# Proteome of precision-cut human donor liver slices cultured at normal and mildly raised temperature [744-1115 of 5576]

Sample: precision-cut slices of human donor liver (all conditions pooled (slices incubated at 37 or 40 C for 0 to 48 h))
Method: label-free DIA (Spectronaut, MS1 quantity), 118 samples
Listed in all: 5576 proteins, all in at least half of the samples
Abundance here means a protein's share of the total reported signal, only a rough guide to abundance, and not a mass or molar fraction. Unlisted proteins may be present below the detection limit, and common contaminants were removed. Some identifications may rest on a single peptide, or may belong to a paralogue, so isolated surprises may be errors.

rank	gene	share (%)
744	YWHAZ	0.023
745	IARS2	0.023
746	RPL23A	0.022
747	PLG	0.022
748	ADH1A	0.022
749	MLYCD	0.022
750	RAB18	0.022
751	CPOX	0.022
752	BCKDHB	0.022
753	LACTB	0.022
754	ATP1B1	0.022
755	SPR	0.022
756	FLNA	0.022
757	ARL6IP5	0.022
758	PSMB2	0.022
759	STT3B	0.022
760	PSMB1	0.022
761	PSMC2	0.022
762	EIF5A	0.022
763	MMAB	0.022
764	PTGES3	0.022
765	COPG1	0.022
766	RNH1	0.022
767	RPS6	0.022
768	STIP1	0.022
769	FAHD2A	0.022
770	ARPC3	0.022
771	S100A10	0.022
772	PPP2R1A	0.022
773	YWHAH	0.022
774	AUH	0.022
775	RPS5	0.022
776	ASPDH	0.022
777	GALE	0.022
778	DAAM1	0.022
779	CHGA	0.022
780	FSIP1	0.022
781	SDHD	0.022
782	SPCS3	0.021
783	TTC38	0.021
784	THEM6	0.021
785	REEP5	0.021
786	PSME2	0.021
787	PGAM5	0.021
788	ICAM1	0.021
789	ERAP1	0.021
790	MANF	0.021
791	GNAI2	0.021
792	GSR	0.021
793	HDLBP	0.021
794	HNRNPF	0.021
795	FAHD1	0.021
796	PAH	0.021
797	PRKAR2A	0.021
798	DARS1	0.021
799	RPL19	0.021
800	MT1X	0.021
801	SFPQ	0.021
802	PEX3	0.021
803	USP14	0.021
804	CMPK1	0.021
805	COL18A1	0.021
806	SERPING1	0.02
807	FSCN1	0.02
808	XDH	0.02
809	LDHD	0.02
810	NONO	0.02
811	GALT	0.02
812	ITPR2	0.02
813	DDAH1	0.02
814	SLC37A4	0.02
815	WDR91	0.02
816	CAPN1	0.02
817	RAB43	0.02
818	VAPA	0.02
819	DHTKD1	0.02
820	NANS	0.02
821	STOML2	0.02
822	EIF4G1	0.02
823	ITIH3	0.02
824	STEAP3	0.02
825	ETHE1	0.02
826	CFL2	0.02
827	RPL34	0.02
828	BSG	0.02
829	NAXD	0.02
830	DAO	0.02
831	TMED7	0.02
832	PSMC1	0.019
833	BHMT2	0.019
834	TFAM	0.019
835	PSAP	0.019
836	TUBA4A	0.019
837	DNAJC3	0.019
838	ADHFE1	0.019
839	GLYATL1	0.019
840	UBE2V1	0.019
841	HSD17B8	0.019
842	HOGA1	0.019
843	HNRNPA1	0.019
844	C11orf54	0.019
845	DIAPH1	0.019
846	SCO1	0.019
847	PDLIM5	0.019
848	MGST2	0.019
849	HDGF	0.019
850	TMCO1	0.019
851	ATP6V1A	0.019
852	LPCAT3	0.019
853	NDUFS5	0.019
854	SCARB1	0.019
855	TMEM167A	0.019
856	PRKAR1A	0.019
857	RGN	0.019
858	DNAJA1	0.019
859	SYNCRIP	0.019
860	LONP1	0.019
861	ARHGDIB	0.019
862	PAICS	0.019
863	RUBCNL	0.018
864	ST13	0.018
865	AP2B1	0.018
866	RARS1	0.018
867	RAB6A	0.018
868	FUCA1	0.018
869	AP2A2	0.018
870	DHX9	0.018
871	SEPTIN7	0.018
872	CSRP1	0.018
873	COA3	0.018
874	CD59	0.018
875	NDUFB5	0.018
876	NME1	0.018
877	PRELP	0.018
878	ASAH1	0.018
879	CAV1	0.018
880	HLA-B	0.018
881	UGT1A3	0.018
882	YWHAQ	0.018
883	HNRNPH1	0.018
884	NBAS	0.018
885	PSMD2	0.018
886	RPL36	0.018
887	MAGT1	0.018
888	DDX3X	0.018
889	GCLC	0.018
890	TXNRD2	0.018
891	USO1	0.018
892	FTL	0.018
893	COTL1	0.018
894	GFPT1	0.018
895	ATL3	0.018
896	CYP4F3	0.018
897	SIGMAR1	0.018
898	MYO1C	0.018
899	ABCC3	0.018
900	SRPRA	0.018
901	RAB2A	0.018
902	RTCB	0.018
903	ARSL	0.018
904	SACM1L	0.018
905	ARF6	0.018
906	SURF4	0.017
907	TOMM70	0.017
908	HDHD3	0.017
909	ACSS3	0.017
910	HTATIP2	0.017
911	GLUL	0.017
912	UBE2D3/UBE2D2	0.017
913	FKBP11	0.017
914	BRPF3	0.017
915	ARPC5	0.017
916	CARHSP1	0.017
917	RABL3	0.017
918	GLTPD2	0.017
919	SAR1B	0.017
920	KDSR	0.017
921	CIR1	0.017
922	NDUFS3	0.017
923	CAP1	0.017
924	SUCLA2	0.017
925	CPSF7	0.017
926	HNRNPC	0.017
927	SNTB1	0.017
928	SLCO1B3	0.017
929	CTNND1	0.017
930	AP2M1	0.017
931	VARS1	0.017
932	EIF2S3	0.017
933	UROC1	0.017
934	LRP1	0.016
935	KIF7	0.016
936	BCKDHA	0.016
937	MSRA	0.016
938	TXNL1	0.016
939	PON2	0.016
940	ACLY	0.016
941	ARHGDIA	0.016
942	HARS1	0.016
943	HPGD	0.016
944	TMED4	0.016
945	PA2G4	0.016
946	XRCC5	0.016
947	ESYT1	0.016
948	NDUFB7	0.016
949	FN1	0.016
950	DDB1	0.016
951	ILF2	0.016
952	HMGCS1	0.016
953	COMT	0.016
954	GDA	0.016
955	KMO	0.016
956	PTRH2	0.016
957	ABCA6	0.016
958	PITPNB	0.016
959	GSTT1	0.016
960	UBE2N	0.016
961	PRPS2	0.016
962	NDUFA2	0.016
963	ANP32B	0.016
964	TMEM97	0.016
965	CLPTM1	0.016
966	CYP4F11	0.016
967	NUDC	0.016
968	RER1	0.016
969	PDHB	0.016
970	ATP5F1D	0.016
971	PSMC5	0.016
972	MESD	0.016
973	BCKDK	0.016
974	TMED5	0.016
975	PEMT	0.016
976	DPYSL2	0.015
977	HEXB	0.015
978	LMNB2	0.015
979	DYNC1H1	0.015
980	SUB1	0.015
981	FBL	0.015
982	PRKACA	0.015
983	AP2A1	0.015
984	EIF3A	0.015
985	HNRNPL	0.015
986	EIF3E	0.015
987	PLIN2	0.015
988	TMEM258	0.015
989	NPEPL1	0.015
990	AKR1B10	0.015
991	RPS21	0.015
992	OCIAD1	0.015
993	MYG1	0.015
994	LDHB	0.015
995	HNRNPM	0.015
996	NPC2	0.015
997	APEH	0.015
998	TAGLN2	0.015
999	PMPCA	0.015
1000	SORBS2	0.015
1001	TM9SF3	0.015
1002	NDUFAB1	0.015
1003	ILVBL	0.015
1004	NDUFA10	0.015
1005	NDRG2	0.015
1006	GALM	0.015
1007	USP5	0.015
1008	PSMC4	0.015
1009	HSPA4	0.015
1010	MOCOS	0.015
1011	RPL26	0.015
1012	SRSF1	0.015
1013	AK1	0.015
1014	EIF5	0.015
1015	UBE2L3	0.015
1016	MACROH2A1	0.015
1017	PFKM	0.015
1018	HMOX1	0.015
1019	DLAT	0.015
1020	RPL32	0.015
1021	ECHDC1	0.015
1022	TGFBI	0.015
1023	EIF6	0.015
1024	COL14A1	0.014
1025	PRKDC	0.014
1026	EHD3	0.014
1027	NDUFS4	0.014
1028	PAPSS2	0.014
1029	S100A8	0.014
1030	ATIC	0.014
1031	ATP6V1B2	0.014
1032	ARHGAP1	0.014
1033	PGM5	0.014
1034	SAMM50	0.014
1035	SEC11A	0.014
1036	ACSS2	0.014
1037	EARS2	0.014
1038	CFH	0.014
1039	ACP2	0.014
1040	BDH2	0.014
1041	A2M	0.014
1042	EPRS1	0.014
1043	AARS2	0.014
1044	EIF3C	0.014
1045	PRKACB	0.014
1046	NDUFB6	0.014
1047	PSMD1	0.014
1048	ARL8A	0.014
1049	TRAM1	0.014
1050	GRPEL1	0.014
1051	TPM3	0.014
1052	MVP	0.014
1053	CORO1B	0.014
1054	GNMT	0.014
1055	TMBIM6	0.014
1056	ACTR1B	0.014
1057	AMDHD1	0.014
1058	ARPC1B	0.014
1059	PCYT2	0.014
1060	VPS35	0.014
1061	NUDT5	0.014
1062	CISD2	0.014
1063	PSMC3	0.014
1064	ASPH	0.014
1065	CD163	0.014
1066	SEC22B	0.014
1067	APOB	0.014
1068	LBP	0.013
1069	AFG3L2	0.013
1070	SRP72	0.013
1071	RNPEP	0.013
1072	SLC13A5	0.013
1073	PRKAG1	0.013
1074	NDUFB11	0.013
1075	PGM2	0.013
1076	GMPPB	0.013
1077	CSTB	0.013
1078	SEC63	0.013
1079	RAB10	0.013
1080	DPM1	0.013
1081	NCLN	0.013
1082	RAB1A	0.013
1083	SEC24C	0.013
1084	MTDH	0.013
1085	SAA4	0.013
1086	CLIC4	0.013
1087	VTA1	0.013
1088	CLEC4M	0.013
1089	TMEM109	0.013
1090	APOOL	0.013
1091	UGT2A3	0.013
1092	COPE	0.013
1093	SEPHS2	0.013
1094	SEC24D	0.013
1095	EZR	0.013
1096	NDUFS7	0.013
1097	ILK	0.013
1098	PSMB8	0.013
1099	AMACR	0.013
1100	PSMB4	0.013
1101	ACTR1A	0.013
1102	NDUFA12	0.013
1103	RAB8A	0.013
1104	TWF1	0.013
1105	EIF2B5	0.013
1106	GLB1	0.013
1107	PRPS1	0.013
1108	CYP2B6	0.013
1109	PPP1CB	0.013
1110	DNAJA2	0.013
1111	MT-CYB	0.013
1112	HSPH1	0.013
1113	PDCD6	0.013
1114	EIF3I	0.013
1115	MOV10	0.013